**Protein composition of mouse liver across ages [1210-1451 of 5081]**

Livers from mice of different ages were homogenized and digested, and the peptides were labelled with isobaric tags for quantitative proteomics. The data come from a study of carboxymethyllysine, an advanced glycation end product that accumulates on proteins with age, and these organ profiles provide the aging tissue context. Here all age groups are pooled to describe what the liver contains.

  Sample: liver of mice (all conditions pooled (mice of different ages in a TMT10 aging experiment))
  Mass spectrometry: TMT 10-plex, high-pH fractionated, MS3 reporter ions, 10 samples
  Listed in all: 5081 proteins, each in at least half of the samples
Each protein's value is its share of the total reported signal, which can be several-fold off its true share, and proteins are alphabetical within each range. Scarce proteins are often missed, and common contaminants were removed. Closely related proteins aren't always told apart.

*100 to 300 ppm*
Gene	Protein
A1cf	APOBEC1 complementation factor
Aarsd1	Alanyl-tRNA editing protein Aarsd1
Acin1	Apoptotic chromatin condensation inducer in the nucleus
Acp6	Lysophosphatidic acid phosphatase type 6
Adi1	Acireductone dioxygenase
Adsl	Adenylosuccinate lyase
Adss2	Adenylosuccinate synthetase isozyme 2
Afmid	Kynurenine formamidase
Ahsg	Alpha-2-HS-glycoprotein
Aldoc	Fructose-bisphosphate aldolase C
Ap3b1	AP-3 complex subunit beta-1
Apmap	Adipocyte plasma membrane-associated protein
Apoc1	Apolipoprotein C-I
Arl8b/Arl8a	ADP-ribosylation factor-like protein 8B
Asah1	Acid ceramidase
Atad1	Outer mitochondrial transmembrane helix translocase
Atg3	Ubiquitin-like-conjugating enzyme ATG3
Atp6v1c1	V-type proton ATPase subunit C 1
Cdc42bpb	Serine/threonine-protein kinase MRCK beta
Cers2	Ceramide synthase 2
Ckb	Creatine kinase B-type
Clec4f	C-type lectin domain family 4 member F
Clic1	Chloride intracellular channel protein 1
Clint1	Clathrin interactor 1
Clip1	CAP-Gly domain-containing linker protein 1
Cnpy2	Protein canopy homolog 2
Cobll1	Cordon-bleu protein-like 1
Col14a1	Collagen alpha-1(XIV) chain
Cops4	COP9 signalosome complex subunit 4
Coq3	Ubiquinone biosynthesis O-methyltransferase, mitochondrial
Coro1a	Coronin-1A
Cpox	Oxygen-dependent coproporphyrinogen-III oxidase, mitochondrial
Crk	Adapter molecule crk
Cryzl2	Quinone oxidoreductase-like protein 2
Ctnnb1	Catenin beta-1
Cyp3a25	Cytochrome P450 3A25
Cyp8b1	7-alpha-hydroxycholest-4-en-3-one 12-alpha-hydroxylase
Dbnl	Drebrin-like protein
Dcps	m7GpppX diphosphatase
Ddah2/Ddah1	Putative hydrolase DDAH2
Dhx15	ATP-dependent RNA helicase DHX15
Diaph1	Protein diaphanous homolog 1
Dnm2	Dynamin-2
Dsp	Desmoplakin
Eif2a	Eukaryotic translation initiation factor 2A
Eif4g2	Eukaryotic translation initiation factor 4 gamma 2
Eif6	Eukaryotic translation initiation factor 6
Epb41l2	Band 4.1-like protein 2
Etnppl	Ethanolamine-phosphate phospho-lyase
Fkbp3	Peptidyl-prolyl cis-trans isomerase FKBP3
Gale	UDP-glucose 4-epimerase
Gamt	Guanidinoacetate N-methyltransferase
Gck	Hexokinase-4
Gda	Guanine deaminase
Gfpt1	Glutamine--fructose-6-phosphate aminotransferase [isomerizing] 1
Gm2a	Ganglioside GM2 activator
H2-Q10/H2-Q7/H2-D1	H-2 class I histocompatibility antigen, Q10 alpha chain
Hdhd3	Haloacid dehalogenase-like hydrolase domain-containing protein 3
Hint1	Adenosine 5'-monophosphoramidase HINT1
Hnrnpdl/Hnrnpab	Heterogeneous nuclear ribonucleoprotein D-like
Icam1	Intercellular adhesion molecule 1
Ilk	Scaffold protein ILK
Impdh2	Inosine-5'-monophosphate dehydrogenase 2
Iscu	Iron-sulfur cluster assembly enzyme ISCU
Itih2	Inter-alpha-trypsin inhibitor heavy chain H2
L2hgdh	L-2-hydroxyglutarate dehydrogenase, mitochondrial
Lamp1	Lysosome-associated membrane glycoprotein 1
Larp1	La-related protein 1
Lgals3bp	Galectin-3-binding protein
Lmnb2	Lamin-B2
Lypla2	Acyl-protein thioesterase 2
Magi1	Membrane-associated guanylate kinase, WW and PDZ domain-containing protein 1
Maoa	Amine oxidase [flavin-containing] A
Memo1	Protein MEMO1
Mix23	Protein MIX23
Mov10	Putative helicase MOV-10
Mrps27	Small ribosomal subunit protein mS27
Mtch2	Mitochondrial carrier homolog 2
Mthfd1l/Mthfd1	Monofunctional C1-tetrahydrofolate synthase, mitochondrial
Myh10	Myosin-10
Myh14	Myosin-14
Naa50	N-alpha-acetyltransferase 50
Naxe	NAD(P)H-hydrate epimerase
Ndufa13	NADH dehydrogenase [ubiquinone] 1 alpha subcomplex subunit 13
Ndufb4	NADH dehydrogenase [ubiquinone] 1 beta subcomplex subunit 4
Nln	Neurolysin, mitochondrial
Nop56	Nucleolar protein 56
Nrdc	Nardilysin
Nt5c3a	Cytosolic 5'-nucleotidase 3A
Pacsin2	Protein kinase C and casein kinase substrate in neurons protein 2
Pak2	Serine/threonine-protein kinase PAK 2
Pcbp1	Poly(rC)-binding protein 1
Pdcd5	Programmed cell death protein 5
Pex14	Peroxisomal membrane protein PEX14
Pfkfb1	6-phosphofructo-2-kinase/fructose-2,6-bisphosphatase 1
Plaa	Phospholipase A-2-activating protein
Ppm1a	Protein phosphatase 1A
Ppm1b	Protein phosphatase 1B
Ppp1cc/Ppp1ca/Ppp1cb	Serine/threonine-protein phosphatase PP1-gamma catalytic subunit
Prkag1	5'-AMP-activated protein kinase subunit gamma-1
Prpsap1/Prpsap2	Phosphoribosyl pyrophosphate synthase-associated protein 1
Psmb5	Proteasome subunit beta type-5
Ptgr3	Prostaglandin reductase-3
Pura	Transcriptional activator protein Pur-alpha
Pygb	Glycogen phosphorylase, brain form
Rab33b	Ras-related protein Rab-33B
Rtn3	Reticulon-3
Sae1	SUMO-activating enzyme subunit 1
Sec23ip	SEC23-interacting protein
Selenof	Selenoprotein F
Selenoo	Protein adenylyltransferase SelO, mitochondrial
Septin7/Septin4	Septin-7
Sgpl1	Sphingosine-1-phosphate lyase 1
Slc26a1	Sulfate anion transporter 1
Snrnp70	U1 small nuclear ribonucleoprotein 70 kDa
Snx6	Sorting nexin-6
Spag9	C-Jun-amino-terminal kinase-interacting protein 4
Srsf1	Serine/arginine-rich splicing factor 1
Stat1	Signal transducer and activator of transcription 1
Sumo2	Small ubiquitin-related modifier 2
Synj2bp	Synaptojanin-2-binding protein
Tat	Tyrosine aminotransferase
Timm10	Mitochondrial import inner membrane translocase subunit Tim10
Tmod3	Tropomodulin-3
Trim28	Transcription intermediary factor 1-beta
Twf1	Twinfilin-1
Uba2	SUMO-activating enzyme subunit 2
Uchl3	Ubiquitin carboxyl-terminal hydrolase isozyme L3
Upb1	Beta-ureidopropionase
Urod	Uroporphyrinogen decarboxylase
Vps13c	Intermembrane lipid transfer protein VPS13C
Vwa5a	von Willebrand factor A domain-containing protein 5A
Wars1	Tryptophan--tRNA ligase, cytoplasmic
Xpnpep1	Xaa-Pro aminopeptidase 1
Xpo1	Exportin-1
Yme1l1	ATP-dependent zinc metalloprotease YME1L1

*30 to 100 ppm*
Gene name	Name
Abcb7	Iron-sulfur clusters transporter ABCB7, mitochondrial
Abcf1	ATP-binding cassette sub-family F member 1
Acox3	Peroxisomal acyl-coenzyme A oxidase 3
Adss1	Adenylosuccinate synthetase isozyme 1
Afdn	Afadin
Ambp	Protein AMBP
Anxa11	Annexin A11
Anxa3	Annexin A3
Ap1m1	AP-1 complex subunit mu-1
Ap2a1	AP-2 complex subunit alpha-1
Api5	Apoptosis inhibitor 5
Aqp1	Aquaporin-1
Arhgdib	Rho GDP-dissociation inhibitor 2
Atp2a3/Atp2a2	Sarcoplasmic/endoplasmic reticulum calcium ATPase 3
C5	Complement C5
C8a	Complement component C8 alpha chain
Ca1	Carbonic anhydrase 1
Cbx3	Chromobox protein homolog 3
Cdk5rap3	CDK5 regulatory subunit-associated protein 3
Clta	Clathrin light chain A
Cryl1	Lambda-crystallin homolog
Czib	CXXC motif containing zinc binding protein
Dmd	Dystrophin
Dsg2	Desmoglein-2
Dync1i2	Cytoplasmic dynein 1 intermediate chain 2
Ecpas	Proteasome adapter and scaffold protein ECM29
Eefsec	Selenocysteine-specific elongation factor
Eif1/Eif1b	Eukaryotic translation initiation factor 1
Eif1ax	Eukaryotic translation initiation factor 1A, X-chromosomal
Eif3f	Eukaryotic translation initiation factor 3 subunit F
Eif4a3	Eukaryotic initiation factor 4A-III
Eif4h	Eukaryotic translation initiation factor 4H
Elavl1	ELAV-like protein 1
Fahd1	Oxaloacetate tautomerase FAHD1, mitochondrial
Fkbp8	Peptidyl-prolyl cis-trans isomerase FKBP8
Fus	RNA-binding protein FUS
Ggcx	Vitamin K-dependent gamma-carboxylase
Gmfb	Glia maturation factor beta
Gnb1/Gnb2	Guanine nucleotide-binding protein G(I)/G(S)/G(T) subunit beta-1
Grb2	Growth factor receptor-bound protein 2
Gsdmd	Gasdermin-D
Hspa4l	Heat shock 70 kDa protein 4L
Ipo5	Importin-5
Lgmn	Legumain
Man2b1	Lysosomal alpha-mannosidase
Marcks	Myristoylated alanine-rich C-kinase substrate
Mat2a	S-adenosylmethionine synthase isoform type-2
Mri1	Methylthioribose-1-phosphate isomerase
Mtatp8	ATP synthase F(0) complex subunit 8
Nat2	Arylamine N-acetyltransferase 2
Nat8f1	N-acetyltransferase 8F1
Ncln	BOS complex subunit NCLN
Ndufa2	NADH dehydrogenase [ubiquinone] 1 alpha subcomplex subunit 2
Nmt1	Glycylpeptide N-tetradecanoyltransferase 1
Npepl1	Probable aminopeptidase NPEPL1
Nutf2	Nuclear transport factor 2
Ociad1	OCIA domain-containing protein 1
Osbp	Oxysterol-binding protein 1
Ostf1	Osteoclast-stimulating factor 1
Otub1	Ubiquitin thioesterase OTUB1
Oxsm	3-oxoacyl-[acyl-carrier-protein] synthase, mitochondrial
Oxsr1	Serine/threonine-protein kinase OSR1
Parp9	Protein mono-ADP-ribosyltransferase PARP9
Pdlim1	PDZ and LIM domain protein 1
Pex19	Peroxisomal biogenesis factor 19
Pex5	Peroxisomal targeting signal 1 receptor
Pfkl	ATP-dependent 6-phosphofructokinase, liver type
Pfkm	ATP-dependent 6-phosphofructokinase, muscle type
Pgm3	Phosphoacetylglucosamine mutase
Picalm	Phosphatidylinositol-binding clathrin assembly protein
Plin3	Perilipin-3
Ppcs	Phosphopantothenate--cysteine ligase
Ppt1	Palmitoyl-protein thioesterase 1
Preb	Guanine nucleotide-exchange factor SEC12
Prph/Krt8/Des/…	Peripherin
Prps2/Prps1	Ribose-phosphate pyrophosphokinase 2
Prxl2a	Peroxiredoxin-like 2A
Rbbp7/Rbbp4	Histone-binding protein RBBP7
Rbmx/Rbmxl1	RNA-binding motif protein, X chromosome
Reep6	Receptor expression-enhancing protein 6
Rexo2	Oligoribonuclease, mitochondrial
Rfk	Riboflavin kinase
Rtn1	Reticulon-1
Ruvbl2	RuvB-like 2
S100a13	Protein S100-A13
Scfd1	Sec1 family domain-containing protein 1
Sdhc	Succinate dehydrogenase cytochrome b560 subunit, mitochondrial
Sepsecs	O-phosphoseryl-tRNA(Sec) selenium transferase
Serpina3g/Serpina3k/Serpina3m/…	Serine protease inhibitor A3G
Sf3a1	Splicing factor 3A subunit 1
Snrpd2	Small nuclear ribonucleoprotein Sm D2
Stard5	StAR-related lipid transfer protein 5
Tbca	Tubulin-specific chaperone A
Tjp2	Tight junction protein 2
Tmed5	Transmembrane emp24 domain-containing protein 5
Tmpo	Lamina-associated polypeptide 2, isoforms beta/delta/epsilon/gamma
Tmsb4x/Tmsb10	Thymosin beta-4
Tnpo1	Transportin-1
Tpd52l2	Tumor protein D54
Tpp1	Tripeptidyl-peptidase 1
Ttn	Titin
Txn2	Thioredoxin, mitochondrial
Ube2v2/Ube2v1	Ubiquitin-conjugating enzyme E2 variant 2
Ubxn1	UBX domain-containing protein 1
Uqcr10	Cytochrome b-c1 complex subunit 9
Uqcrq	Cytochrome b-c1 complex subunit 8